Title: Phosphatidylcholine species in mock-infected human foreskin fibroblasts at 4 hours

Human foreskin fibroblasts were grown to confluence, held for several days, serum-starved for a day and then mock-infected in serum-free medium. Their lipids were extracted with chloroform and methanol, and phosphatidylcholine (PC) species were measured by reversed-phase LC-MS/MS. PC species are written as total carbons:total double bonds across the two fatty acyl tails, so a PC with 44 or more carbons must carry at least one very long chain fatty acid.

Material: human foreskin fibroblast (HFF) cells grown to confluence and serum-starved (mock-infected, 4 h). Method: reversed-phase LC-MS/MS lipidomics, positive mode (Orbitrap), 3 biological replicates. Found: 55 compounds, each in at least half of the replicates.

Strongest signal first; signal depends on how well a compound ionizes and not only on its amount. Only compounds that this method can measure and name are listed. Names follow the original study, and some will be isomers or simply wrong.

1. PC 34:1
2. PC 32:1
3. PC 36:2
4. PC 32:0
5. PC 34:2
6. PC 36:1
7. PC 30:0
8. PC 36:3
9. PC 38:5
10. PC 36:4
11. PC 38:4
12. PC 32:2
13. PC 38:3
14. PC 38:6
15. PC 34:0
16. PC 34:3
17. PC 30:1
18. PC 38:2
19. PC 36:5
20. PC 40:7
21. PC 40:6
22. PC 40:5
23. PC 40:4
24. PC 34:4
25. PC 40:3
26. PC 36:6
27. PC 38:1
28. PC 42:6
29. PC 40:2
30. PC 42:7
31. PC 42:5
32. PC 42:10
33. PC 42:4
34. PC 30:2
35. PC 40:8
36. PC 42:2
37. PC 42:3
38. PC 42:9
39. PC 40:1
40. PC 44:6
41. PC 44:5
42. PC 42:1
43. PC 44:3
44. PC 44:2
45. PC 44:4
46. PC 46:6
47. PC 46:5
48. PC 46:7
49. PC 40:0
50. PC 46:4
51. PC 42:0
52. PC 48:6
53. PC 48:7
54. PC 46:3
55. PC 50:7